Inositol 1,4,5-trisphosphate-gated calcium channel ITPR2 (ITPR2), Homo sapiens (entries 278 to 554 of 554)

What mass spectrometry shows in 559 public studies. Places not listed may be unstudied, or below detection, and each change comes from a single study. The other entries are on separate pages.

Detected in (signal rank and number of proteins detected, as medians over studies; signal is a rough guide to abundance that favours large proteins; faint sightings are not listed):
  cancer-associated fibroblasts: rank 3400 of 6700 (2 studies, 2400 to 4500)
  colorectal tumor: rank 3800 of 8000 (2 studies, 3700 to 3800)
  Ishikawa cells: rank 3100 of 5400 (2 studies, 2000 to 4200)
  THP-1 macrophages: rank 3100 of 5600 (4 studies, 2200 to 4000)
  T-REx-293 cells: rank 4000 of 8900 (1 study)
  MDA-MB-468 cells: rank 3500 of 6700 (3 studies, 2400 to 4100)
  induced pluripotent stem cells: rank 3700 of 7700 (9 studies, middle half 3300 to 4200)
  bronchial epithelial cells: rank 3100 of 5500 (1 study)
  hTERT RPE-1 cells: rank 2600 of 3800 (1 study)
  lung tumor: rank 3400 of 6600 (3 studies, 1800 to 3600)
  293T cells (Homo sapiens with Severe acute respiratory syndrome coronavirus 2): rank 3700 of 7600 (1 study)
  SNU-C5 cells (Homo sapiens with Escherichia coli): rank 4100 of 9100 (1 study)
  entorhinal cortex: rank 3000 of 4800 (1 study)
  HFFF-TERT fibroblasts (Homo sapiens with Human betaherpesvirus 5): rank 3600 of 7000 (2 studies, 2400 to 4800)
  Huh7 cells (Homo sapiens with SARS coronavirus): rank 3500 of 6500 (1 study)
  Flp-In 293 cells: rank 3800 of 7700 (1 study)
  vertebra bone marrow: rank 3200 of 5400 (1 study)
  bronchial epithelial cells (Homo sapiens with Severe acute respiratory syndrome-related coronavirus): rank 3200 of 5400 (1 study)
  SK-OV-3 cells: rank 3000 of 4800 (1 study)
  coronary artery smooth muscle cells: rank 2800 of 4000 (1 study)
  MM6 cells: rank 3400 of 5900 (1 study)
  TT cells: rank 3900 of 8100 (1 study)
  A549 cells: rank 3900 of 7700 (10 studies, middle half 3100 to 4500)
  SNU-C5 cells: rank 3900 of 8000 (1 study)
  pericytes: rank 3600 of 6500 (1 study)
  OCI-AML5 cells: rank 3400 of 5900 (1 study)
  HaCaT cells: rank 4100 of 8400 (3 studies, 2100 to 4500)
  2-cell embryo: rank 3500 of 6100 (1 study)
  GSC456 glioblastoma stem cells: rank 3700 of 7000 (1 study)
  foreskin fibroblasts: rank 3800 of 7200 (1 study)
  dermal fibroblasts: rank 3600 of 6400 (3 studies, 2400 to 3800)
  bronchial epithelial cells (Homo sapiens with Severe acute respiratory syndrome coronavirus 2): rank 3300 of 5400 (1 study)
  THP-1 macrophages (Homo sapiens with Vaccinia virus): rank 3900 of 7200 (1 study)
  fibroblasts (Homo sapiens with human cytomegalovirus): rank 3700 of 6600 (1 study)
  SU.86.86 cells: rank 4100 of 7900 (1 study)
  CA1 region of hippocampus: rank 3300 of 5300 (1 study)
  H1299 cells: rank 4000 of 7500 (2 studies, 3700 to 4200)
  skull bone marrow: rank 3000 of 4300 (1 study)
  osteoblasts: rank 3900 of 7100 (1 study)
  SW1463 cells: rank 4300 of 8600 (1 study)
  skin organoid epidermis: rank 3900 of 7100 (1 study)
  hippocampus: rank 3400 of 5300 (1 study)
  induced neurons: rank 3800 of 6700 (2 studies, 2700 to 4900)
  skin tumor: rank 3700 of 6500 (1 study)
  CD4+CCR6- T cells: rank 3300 of 5000 (1 study)
  SK-MEL-239 cells: rank 3200 of 4700 (1 study)
  bone marrow mesenchymal stem cells: rank 3900 of 7100 (1 study)
  NCI-H292 cells: rank 3600 of 6000 (1 study)
  HEK293T cells: rank 3900 of 6800 (14 studies, middle half 3000 to 4500)
  MCF7 cells: rank 4100 of 7600 (9 studies, middle half 2300 to 5000)
  synovial fibroblasts: rank 3700 of 6000 (1 study)
  LNCaP cells: rank 4400 of 8800 (1 study)
  ovarian clear cell carcinoma cells: rank 3700 of 6100 (1 study)
  iPSC-derived midbrain progenitor cells: rank 3900 of 6700 (1 study)
  pelvis bone marrow: rank 3500 of 5500 (1 study)
  kidney tubules: rank 3400 of 5000 (1 study)
  MOLT-4 cells: rank 3700 of 6100 (1 study)
  RS4;11 cells: rank 3700 of 5800 (1 study)
  OV231 cells: rank 4100 of 7200 (1 study)
  glioblastoma cells: rank 4100 of 7200 (3 studies, 2200 to 4500)
  pancreatic cancer cells: rank 4100 of 7000 (2 studies, 3900 to 4300)
  KYSE-270 cells: rank 4400 of 8300 (1 study)
  pluripotent stem cells: rank 3700 of 5600 (1 study)
  PLB-985 cells: rank 3800 of 5900 (1 study)
  pancreatic neuroendocrine neoplasm: rank 4100 of 7000 (1 study)
  prostate cancer cells: rank 4500 of 8400 (2 studies, 3600 to 5400)
  VL-17A cells: rank 3800 of 6100 (1 study)
  pericytes (Homo sapiens with Severe acute respiratory syndrome coronavirus 2): rank 4000 of 6500 (1 study)
  CD8+ CAR-T cells: rank 3900 of 6400 (1 study)
  MOLM-13 cells: rank 4300 of 7600 (2 studies, 3700 to 5000)
  PSN1 cells: rank 4700 of 8900 (1 study)
  pericytes (Homo sapiens with Human immunodeficiency virus 1 with Severe acute respiratory syndrome coronavirus 2): rank 4000 of 6500 (1 study)
  HEK293 Flp-In cells: rank 4600 of 8400 (1 study)
  U-87 MG cells: rank 4400 of 7900 (2 studies, 4400 to 4500)
  transplanted colon organoids: rank 4100 of 6700 (1 study)
  bone marrow mesenchymal stromal cells: rank 3800 of 5800 (1 study)
  Mono-Mac-6 cells: rank 3900 of 6000 (1 study)
  SCaBER cells: rank 3700 of 5400 (1 study)
  hESC-derived organoids: rank 4300 of 7200 (1 study)
  giant cell tumor of bone cells: rank 4300 of 7000 (1 study)
  Hep3B2.1-7 cells: rank 4100 of 6600 (1 study)
  HMC3 cells: rank 4600 of 8200 (1 study)
  PEO1 cells: rank 4100 of 6300 (1 study)
  induced hepatocytes: rank 3900 of 5900 (1 study)
  breast: rank 4200 of 6600 (2 studies, 3500 to 4900)
  SK-BR-3 cells: rank 3900 of 5600 (1 study)
  BJ-5ta cells: rank 4200 of 6400 (1 study)
  COR-L24 cells: rank 4800 of 8500 (1 study)
  osteosarcoma cells: rank 4400 of 7100 (1 study)
  PANC-1 cells: rank 4600 of 7800 (3 studies, 2000 to 5200)
  NALM-6 cells: rank 4800 of 8100 (1 study)
  midbrain organoids: rank 4200 of 6300 (1 study)
  MRC-5 cells: rank 4100 of 5900 (1 study)
  MRC-5 cells (Homo sapiens with Simian adenovirus Y25 with Severe acute respiratory syndrome coronavirus 2): rank 4100 of 5900 (1 study)
  LPS141 cells: rank 4400 of 6600 (1 study)
  retinal pigment epithelium: rank 4500 of 7100 (1 study)
  OCI-AML3 cells: rank 4200 of 6000 (1 study)
  embryoid bodies: rank 4600 of 7200 (1 study)
  colon goblet cells: rank 4500 of 6800 (1 study)
  SNU-423 cells: rank 4500 of 6600 (1 study)
  jejunal enteroids: rank 4500 of 6700 (1 study)
  U1 cells (Homo sapiens with Human immunodeficiency virus 1): rank 4500 of 6400 (1 study)
  SK-MEL-2 cells: rank 4500 of 6600 (1 study)
  VCaP cells: rank 4800 of 7100 (1 study)
  iPSC-derived cardiac cells: rank 4700 of 6800 (1 study)
  H441 cells: rank 4900 of 7600 (1 study)
  NCI-H1975 cells: rank 5200 of 7900 (1 study)
  A-498 cells: rank 5000 of 7400 (1 study)
  iPSC-derived cardiomyocytes: rank 6200 of 11000 (1 study)
  NCI-H2030 cells: rank 5500 of 7900 (1 study)
  Merkel cell carcinoma xenograft tumor (Homo sapiens with Mus musculus): rank 6400 of 11000 (1 study)

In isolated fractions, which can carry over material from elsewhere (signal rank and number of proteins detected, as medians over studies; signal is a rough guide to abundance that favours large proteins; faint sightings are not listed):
  HEK293T cells, microsomes: rank 23 of 6400 (1 study)
  metastatic melanoma tissue, extracellular vesicles: rank 61 of 6000 (1 study)
  HEK293T cells, REEP5-positive ER membrane vesicles: rank 85 of 3700 (1 study)
  HEK293T cells, SEC61b-positive ER membrane vesicles: rank 110 of 1700 (1 study)
  HepG2 cells, mitochondria: rank 160 of 1700 (1 study)
  spinal cord, synaptoneurosomes: rank 400 of 5500 (1 study)
  MCF-12F cells, mitochondria: rank 270 of 2100 (1 study)
  liver, microsomes: rank 370 of 3800 (1 study)
  plasma cells, cell surface: rank 360 of 3500 (1 study)
  retinal pigment epithelium, mitochondria-enriched fraction: rank 500 of 4100 (1 study)
  adipocytes, mitochondria: rank 410 of 2000 (1 study)
  liver, low-speed pellet: rank 550 of 3600 (1 study)
  MDA-MB-231 cells, mitochondria: rank 440 of 2100 (1 study)
  Huh7 cells, nucleus: rank 750 of 4200 (1 study)
  SU-DHL-5 cells, chromatin: rank 780 of 3400 (1 study)
  fibroblasts, organelles: rank 1100 of 6700 (1 study)
  AMO-1 cells, cell surface: rank 850 of 3400 (1 study)
  HEK293 cells, polysome fractions 9-10: rank 780 of 2900 (1 study)
  fibroblasts, organelles (Homo sapiens with Murine respirovirus): rank 1200 of 6700 (1 study)
  engineered vascular tissue, ECM-enriched extract (guanidine): rank 1400 of 7800 (1 study)
  HEK293 cells, mitochondria: rank 1100 of 5300 (2 studies, 750 to 1500)
  fibroblasts, nucleus (Homo sapiens with Murine respirovirus): rank 1400 of 6600 (1 study)
  fibroblasts, nucleus: rank 1400 of 6600 (1 study)
  HCT116 cells, nucleus: rank 1300 of 4700 (1 study)
  engineered vascular tissue, soluble extract: rank 1800 of 8100 (1 study)
  glioblastoma cells, mitochondria-associated membranes: rank 1800 of 7500 (1 study)

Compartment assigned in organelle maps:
  endoplasmic reticulum: Flp-In 293 cells, U2OS cells, liver, HEK293 cells, SGBS adipocytes
  endoplasmic reticulum, including peroxisome: HCC827 cells, NCI-H322 cells, U251 cells

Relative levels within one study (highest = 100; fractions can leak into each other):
  HCC1569 cells 100, HCC70 cells 41, HCC1937 cells 37, MCF7 cells 31, down to HCC1954 cells 20
  HCC1419 cells 100, T47D cells 77, MCF7 cells 51, SUM149PT cells 45, down to HCC38 cells 37
  HCC1599 cells 100, MDA-MB-453 cells 60, MDA-MB-468 cells 37, HCC1937 cells 34, down to BT-549 cells 30
  hepatocytes 100, Kupffer cells 45, hepatic stellate cells 10, liver sinusoidal endothelial cells 6
  induced pluripotent stem cells 100, foreskin fibroblasts 51, embryoid bodies 31
  induced pluripotent stem cells 100, RKO cells 72, HT-29 cells 53
  EBV B lymphoblastoid cells cell surface 100, RS4;11 cells cell surface 26
  NB4 cells 100, SD-1 cells 88, KG-1a cells 88, HL-60 cells 86, down to THP-1 cells 1
  RPMI-8402 cells 100, LC4-1 cells 97, KARPAS-45 cells 92, TALL-104 cells 87, down to NALM-6 cells 29
  SK-N-AS cells 100, Jurkat cells 90, HEK293T cells 33, CAL-33 cells 18
  HepG2 cells 100, PLC/PRF/5 cells 36, SNU-387 cells 35, Hep3B cells 18, down to HuH-1 cells 4
  AsPC-1 cells 100, PANC-1 cells 74, HPAC cells 50, MIA PaCa-2 cells 31, down to Panc 10.05 cells 3
  HepG2 cells 100, Jurkat cells 28, GAMG cells 17, HEK293 cells 16, down to LNCaP cells 2
  HepG2 cells 100, PLC/PRF/5 cells 36, SNU-387 cells 35, Hep3B cells 18, down to PH5CH-LTm cells 3
  MOLM-16 cells 100, NOMO-1 cells 41, K562 cells 33
  fractions of HEK293T cells: microsomes 100, REEP5-positive ER membrane vesicles 73, whole 14
  fractions of HEK293T cells: SEC61b-positive ER membrane vesicles 100, microsomes 56, whole 12
  fractions of MDA-MB-231 cells: motile vesicles 100, blebbisomes 54, large extracellular vesicles 52, small extracellular vesicles 6

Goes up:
  human 1BR3-hTERT immortalized fibroblasts | 6 Gy irradiation (48 h) vs untreated, in PBRM1 knockout cells | 1.8-fold (n=2)
  human ASC/TERT1 adipose-derived mesenchymal stem cells carrying an empty vector | osteogenic induction for 14 days vs growth medium (day 0), mock control cells | 3-fold (n=3)
  human ASC/TERT1 adipose-derived mesenchymal stem cells carrying a control shRNA vector | osteogenic induction for 14 days vs growth medium (day 0), control shRNA cells | 2.7-fold (n=3)
  primary B cells isolated from human peripheral blood and cultured | EBV infection (28 days) vs uninfected | 1.6-fold (n=3)
  primary human brain microvascular endothelial cells expanded in culture | 100 µM paraquat (24 h) vs untreated | 1.6-fold (n=3)
  primary normal human bronchial epithelial cells (NHBE) grown in culture | DZNep vs vehicle, SARS-CoV-2 infected | 1.5-fold (n=6)
  human CD4+ T cells infected in vitro with wild-type HIV-1 | tazemetostat vs DMSO, wild-type HIV-1 infection | 1.6-fold (n=6)
  extracellular matrix purified from cultured human dermal fibroblasts with inducible shRNA, treated with sorbitol | doxycycline-induced anti-PRSS35 shRNA vs anti-PRSS35 shRNA without doxycycline (DMSO) | 1.8-fold (n=3)
  adipocytes differentiated in culture from stromal vascular fraction cells of human subcutaneous adipose tissue | rosiglitazone vs solvent control | 2-fold (n=7)
  patient-derived GNS166 glioma stem cells cultured as adherent neural stem cell cultures | 5 µM FRB44 vs untreated | 1.6-fold (n=4)
  human HCC827 lung adenocarcinoma cells | gefitinib-resistant HCC827/GR vs parental HCC827 | 2.6-fold (n=3)
  human HEK293T cells | cPDS vs untreated | 1.6-fold (n=5)
  human HT29 colorectal cancer cells | PHD2 and GSTP1 double knockout vs control | 1.5-fold (n=3)
  human HT-29 colorectal adenocarcinoma cells | 25 µM mitragynine (24 h) vs DMSO vehicle | 1.7-fold (n=5)
  proliferative early-passage human IMR90 lung fibroblasts | serum starvation (0.01% FBS, 1 day) vs complete medium | 2.1-fold (n=3)
  human iPSC-derived endothelial cells vs human induced pluripotent stem cells | iPSC-derived endothelial cells (day 21) vs undifferentiated iPSCs | 3.1-fold (n=3)
  human induced pluripotent stem cells differentiated into keratinocytes in culture | day 17 of differentiation vs day 0 | 2.9-fold (n=5)
  human NGN3-inducible iPSC-derived neurons (NGN3m line) differentiated in culture | day 5 vs day 0 of doxycycline-induced NGN3 differentiation | 6.7-fold (n=3)
  human NGN3-inducible iPSC-derived neurons (NGN3m line) differentiated in culture | day 5 vs day 3 of doxycycline-induced NGN3 differentiation | 13-fold (n=3)
  human Ff-I01 iPSCs differentiated into hepatocyte-like cells in 2D culture | day 11 of differentiation vs day 0 iPSCs | 1.4-fold (n=3)
  human Ff-I01 iPSCs differentiated into hepatocyte-like cells in 2D culture | day 13 of differentiation vs day 0 iPSCs | 2.2-fold (n=3)
  human Ff-I01 iPSCs differentiated into hepatocyte-like cells in 2D culture | day 17 of differentiation vs day 0 iPSCs | 4.9-fold (n=2)
  human Ff-I01 iPSCs differentiated into hepatocyte-like cells in 2D culture | day 21 of differentiation vs day 0 iPSCs | 3-fold (n=3)
  human K029A melanoma cells | pitavastatin (24 h) vs DMSO, in BRAF-inhibitor resistant cells | 1.5-fold (n=3)
  chronically BRAF-inhibitor adapted human K029A melanoma cells | pitavastatin (24 h) vs DMSO, in LacZ-expressing cells | 1.3-fold (n=3)
  immortalized human KM155C25 skeletal muscle satellite cells | differentiation day 1 (24 h) vs proliferating myoblasts (day -1) | 1.4-fold (n=3)
  immortalized human KM155C25 skeletal muscle satellite cells | differentiation day 3 (72 h) vs proliferating myoblasts (day -1) | 1.3-fold (n=3)
  immortalized human KM155C25 skeletal muscle satellite cells | differentiation day 4 (96 h) vs proliferating myoblasts (day -1) | 1.5-fold (n=3)
  fresh-frozen tumour tissue from patients with liver or bile duct cancers | hepatocellular carcinoma vs intrahepatic cholangiocarcinoma on normal liver | 2.9-fold (n=6)
  human LM3 hepatocellular carcinoma cells | MALAT1 knockdown vs negative control | quantified only in MALAT1 knockdown (n=3)
  membrane proteins from human lung adenocarcinoma cell lines | CL1-5 cell line vs CL1-0 cell line | 5.6-fold (n=3)
  human MDA-MB-231 breast cancer cells | palbociclib (7 days) vs DMSO, in serum-containing medium | 1.5-fold (n=2)
  human MDA-MB-231 breast cancer cells | palbociclib (7 days) vs DMSO, serum-free medium for the last 24 h | 1.4-fold (n=3)
  human mesenchymal stem cells during induced adipogenic differentiation | day 2 vs day 0 of adipogenic induction, no inhibitor | 1.6-fold (n=3)
  human MOLM-14 acute myeloid leukemia cells | 100 nM crenolanib vs DMSO control | 1.3-fold (n=3)
  human MP41 uveal melanoma cells expressing Cas9 with a doxycycline-inducible CDS2 sgRNA | doxycycline-induced CDS2 knockout vs DMSO vehicle | 1.5-fold (n=3)
  human OMM2.5 uveal melanoma cells expressing Cas9 with a doxycycline-inducible CDS2 sgRNA | doxycycline-induced CDS2 knockout vs DMSO vehicle | 1.7-fold (n=3)
  human PANC-1 pancreatic cancer cells | RMC-7977 (168 h) vs DMSO | 1.7-fold (n=3)
  formalin-fixed paraffin-embedded pancreas tissue from people | acinar cell carcinoma vs normal | 50-fold (n=9)
  formalin-fixed paraffin-embedded pancreas tissue from people | pancreatoblastoma vs normal | 23-fold (n=9)
  formalin-fixed paraffin-embedded pancreas tissue from people | pancreatic ductal adenocarcinoma vs normal | 3-fold (n=9)
  pancreatic cells differentiated in vitro from human embryonic stem cell line HUES8 | day 59 duct-like organoids vs day 13 pancreatic progenitors | 2.2-fold (n=3)
  human PaTu-8902 pancreatic cancer cells | 500 nM brequinar (7 days) vs DMSO | 1.6-fold (n=3)
  human PaTu-8902 pancreatic cancer cells | 5 uM brequinar (7 days) vs DMSO | 1.6-fold (n=3)
  human ReNcell neural stem cells differentiated into neurons | day 3 vs day 0 of neuronal induction, 2D culture | 1.6-fold (n=2)
  human ReNcell neural stem cells differentiated into neurons | day 8 vs day 0 of neuronal induction, 2D culture | 1.6-fold (n=2)
  human ReNcell neural stem cells differentiated into neurons | day 18 vs day 0 of neuronal induction, 2D culture | 2.3-fold (n=2)
  human ReNcell neural stem cells differentiated into neurons | day 3 vs day 0 of neuronal induction, 3D culture | 1.4-fold (n=2); this study has 2 more such comparisons
  human SU-DHL-6 diffuse large B cell lymphoma cells | EZH2 inhibitor vs DMSO | 1.6-fold (n=4)
  human SUM159 breast cancer cells | MZ1-resistant vs parental | 2.8-fold (n=4)
  human SW620 colorectal adenocarcinoma cells vs human SW480 colorectal adenocarcinoma cells | SW620 vs SW480 cells | 3.1-fold (n=3)
  laser-microdissected grey matter of temporal cortex from human post-mortem brain | semantic dementia vs non-demented controls | 1.5-fold (n=22)
  PMA-differentiated human THP-1 macrophages vs human THP-1 cells | PMA-differentiated M0 macrophages vs undifferentiated THP-1 monocytes | 2-fold (n=3)
  human naive pluripotent stem cells differentiated in 2D culture toward trophectoderm | 2% DMSO vs N2B27 medium without DMSO | 1.6-fold

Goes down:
  primary B cells isolated from human peripheral blood and cultured | EBV infection (2 days) vs uninfected | 1.4-fold (n=3)
  10-week cortical organoids differentiated from human induced pluripotent stem cells vs human induced pluripotent stem cells (UCLiOO017-A-1 line) | cortical organoids (IDMA medium) vs undifferentiated iPSCs | 15-fold (n=3)
  embryoid bodies differentiated from human hi12 iPSCs vs human hi12 induced pluripotent stem cells | embryoid bodies vs iPSCs | 3.3-fold (n=3)
  embryoid bodies differentiated from human H9 embryonic stem cells vs human H9 embryonic stem cells | embryoid body differentiation vs undifferentiated stem cells | 1.4-fold (n=3)
  human H9 embryonic stem cells grown on Matrigel after passage on mouse feeder fibroblasts | DAP5 shRNA knockdown vs non-targeting shRNA | 1.7-fold (n=4)
  laser-microdissected epithelial cells from human fallopian tube lesions and high-grade serous carcinoma | invasive carcinoma vs FOXJ1-negative epithelium | 2.2-fold (n=6)
  lysosomes purified from human HEK293T cells | LYSET knockout vs wild type | 2.6-fold (n=3)
  human HT-29 colorectal adenocarcinoma cells | 50 µM mitragynine (24 h) vs DMSO vehicle | quantified only in vehicle control (n=5)
  H9 human embryonic stem cells differentiating into induced neurons by NGN2 induction | day 1 vs day 0 of neuronal differentiation | 1.8-fold (n=2)
  H9 human embryonic stem cells differentiating into induced neurons by NGN2 induction | day 2 vs day 0 of neuronal differentiation | 1.7-fold (n=2)
  H9 human embryonic stem cells differentiating into induced neurons by NGN2 induction | day 4 vs day 0 of neuronal differentiation | 2.1-fold (n=2)
  H9 human embryonic stem cells differentiating into induced neurons by NGN2 induction | day 6 vs day 0 of neuronal differentiation | 1.8-fold (n=2); this study has 2 more such comparisons
  human iPSC-derived cells carrying doxycycline-inducible NGN2, cultured feeder-free | day 7 of neuronal induction vs undifferentiated iPSCs | 1.9-fold (n=3)
  human iPSC-derived cells carrying doxycycline-inducible NGN2, cultured feeder-free | day 14 of neuronal induction vs undifferentiated iPSCs | 2.2-fold (n=3)
  human induced pluripotent stem cells 201B7 vs human dermal fibroblasts HDF1388 in culture | iPSC 201B7 vs parental dermal fibroblasts | 3.2-fold (n=3)
  human iPSC-derived cardiomyocytes | day 60 vs day 5 of maturation, wild type | quantified only in WT day 5 (n=3)
  human induced pluripotent stem cells differentiated into keratinocytes in culture | passage 0 vs day 17 of differentiation | 1.5-fold (n=5)
  human KOLF2.1J iPSCs differentiated into neurons in culture | day 10 of neuronal differentiation vs undifferentiated iPSCs | 3.1-fold (n=5)
  human KOLF2.1J iPSCs differentiated into neurons in culture | day 14 of neuronal differentiation vs undifferentiated iPSCs | 4.9-fold (n=5)
  human KOLF2.1J iPSCs differentiated into neurons in culture | day 21 of neuronal differentiation vs undifferentiated iPSCs | 3.9-fold (n=5)
  human jejunal enteroids derived from adult stem cells | basal-out suspension culture vs Matrigel culture, both in differentiation medium for 6 days | 2.3-fold (n=4)
  human K029A melanoma cells | chronic BRAF-inhibitor resistant vs parental, both DMSO-treated | 2.7-fold (n=3)
  human K029A melanoma cells | pitavastatin plus GGPP vs pitavastatin alone, in BRAF-inhibitor resistant cells | 1.4-fold (n=3)
  liver tissue from patients with hepatocellular carcinoma | hepatocellular carcinoma tumor vs adjacent non-tumor tissue | 1.6-fold (n=124)
  liver tissue of hepatocellular carcinoma patients | hepatocellular carcinoma tumor vs matched adjacent non-tumor tissue | 2.5-fold (n=8)
  RIPA-soluble protein fraction of human liver tissue | severe alcohol-related hepatitis vs healthy liver | 2.6-fold (n=11)
  RIPA-soluble protein fraction of human liver tissue | alcohol-related cirrhosis vs healthy liver | 2.3-fold (n=11)
  human NB1 neuroblastoma cells | ALKAL2 with lorlatinib vs ALKAL2 alone, 24 h | 1.7-fold (n=2)
  human SEM B-cell acute lymphoblastic leukemia cells carrying an auxin-inducible degron on CTCF | CTCF degradation by IAA (48 h) vs untreated | 1.4-fold (n=3)
  human pluripotent stem cells differentiating into cerebral organoids | 4 days vs 0 min of differentiation | 1.7-fold (n=4)

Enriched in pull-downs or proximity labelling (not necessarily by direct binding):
  streptavidin pull-downs of BN2-labeled proteins from human cells with doxycycline-inducible APEX2-ILK | APEX2-ILK induced vs not induced | 2.3-fold (n=3)
  streptavidin pull-downs of biotinylated proteins from human Flp-In T-REx 293 cells expressing TurboID fusions | TurboID-TMEM192 vs cytosolic TurboID-NES, both after starvation and replenishment | quantified only in TMEM192 replenished (n=3)
  human 293T cells expressing APEX2 alone or APEX2-tagged ER exit site components | APEX2-SEC12 vs APEX2 alone, in parental cells | quantified only in PAR SEC12 (n=4)
  human 293T cells expressing APEX2 alone or APEX2-tagged ER exit site components | APEX2-SEC13 vs APEX2 alone, in parental cells | quantified only in PAR SEC13 (n=4)
  human 293T cells expressing APEX2 alone or APEX2-tagged ER exit site components | APEX2-SEC12 vs APEX2 alone, in TECPR2 mutant cells | quantified only in MUT SEC12 (n=4)
  human 293T cells expressing APEX2 alone or APEX2-tagged ER exit site components | APEX2-SEC13 vs APEX2 alone, in TECPR2 mutant cells | quantified only in MUT SEC13 (n=4)
  anti-GFP nanobody pull-downs from nuclear extracts of human U2OS cells | YFP-PML pull-down vs wild-type control pull-down, both untreated | quantified only in YFP-PML untreated (n=4)
  anti-GFP nanobody pull-downs from nuclear extracts of human U2OS cells | YFP-PML pull-down vs wild-type control pull-down, both treated with 1 uM arsenic for 2 h | quantified only in YFP-PML arsenic (n=4)

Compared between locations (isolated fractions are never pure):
  Homo sapiens A549 cells | late vs early endosomes, infected without amphotericin B | 2-fold lower (n=3)
  extracellular vesicles isolated by density gradient from postmortem brain tissue of individuals with Alzheimer's disease | density fraction 4 (endo-lysosomal-enriched EVs) vs fraction 1 (plasma membrane-enriched EVs) | 2.4-fold higher (n=8)
  extracellular vesicles isolated by density gradient from postmortem brain tissue of individuals with Alzheimer's disease | density fraction 7 (mitochondria-enriched EVs) vs fraction 4 (endo-lysosomal-enriched EVs) | 2.1-fold higher (n=8)
  archival FFPE triple-negative breast cancer tissue, laser-microdissected cellular neighborhoods | immune-enriched vs tumor-enriched cellular neighborhood | 2.9-fold higher (n=4)
  Homo sapiens CD4+ T cells | membrane/organelle fraction vs cytosol, resting cells | 4.7-fold higher (n=3)
  Homo sapiens | cultured fibroblasts vs cultured keratinocytes | 3.3-fold lower (n=5)
  Homo sapiens | fibroblasts vs iPSCs | 2-fold lower (n=3)
  Homo sapiens | immortalized HCMEC/D3 cells vs primary HBMVEC | 1.7-fold lower (n=3)
  human HEK293T cells expressing cleavable epitope-tagged REEP5 | microsomes vs cell lysate | 7.1-fold higher (n=3)
  human HEK293T cells expressing cleavable epitope-tagged SEC61b | microsomes vs cell lysate | 4.5-fold higher (n=3)
  Homo sapiens | hepatic stellate cells vs hepatocytes | 9.8-fold lower (n=3)
  Homo sapiens | HepG2 cells vs PH5CH hepatocytes | 8.5-fold higher (n=3)
  Homo sapiens | HT-29 cells vs iPSCs | 1.8-fold lower (n=3)
  Homo sapiens | HUVECs vs iPSCs | 2.3-fold higher (n=3)
  sorted cells of the IDH1-mutant astrocytoma-derived line LGG275 after growth factor withdrawal | CD44-negative GLAST-negative oligodendrocyte-like cells vs CD44-positive GLAST-positive astrocyte-like cells | 2.5-fold lower (n=3)
  Homo sapiens | liver sinusoidal endothelial cells vs hepatocytes | 18-fold lower (n=3)
  laser-microdissected formalin-fixed paraffin-embedded lung sections from people with idiopathic pulmonary fibrosis | blood vessels vs alveoli | 10-fold higher (n=3)
  extracellular vesicles from human MDA-MB-231 breast cancer cells | MoVes vs small EVs | 15-fold higher (n=3)
  human neural stem cells | nucleus vs whole cell input | 1.5-fold lower (n=4)
  Homo sapiens | islets vs exocrine tissue, non-pregnant | 2.1-fold lower (n=6)
  Homo sapiens | RKO cells vs iPSCs | 1.3-fold lower (n=3)
  Homo sapiens cell surface | RS4;11 B-ALL cells vs EBV B lymphoblastoid cells | 3.6-fold lower (n=3)
  human SW620 colorectal cancer cells | small membrane-bound remnants vs cell lysate | quantified only in SW620 lysate (n=3)
  Homo sapiens | visceral vs subcutaneous adipose tissue | 2.2-fold lower (n=32)

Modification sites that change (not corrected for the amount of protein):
  S1160 phosphorylation (Q14571): human PANC-1 pancreatic carcinoma cells | vvDD-IL2 vaccinia virus infection vs mock | 1.7-fold higher (n=4)
  S1160 phosphorylation (Q14571): human RPE-1 retinal pigment epithelial cells | kinase-dead DYRK1A(K188R)-SFB vs wild-type DYRK1A-SFB overexpression | 1.3-fold higher (n=4)
  S1846 phosphorylation (Q14571): washed blood platelets from healthy adult volunteers | CRP-XL (10 µg/ml, 5 min) vs resting | 4.7-fold higher (n=5)
  S942 phosphorylation (Q14571): human HepG2 cells | 10% serum (10 min) vs untreated | 51-fold lower (n=4)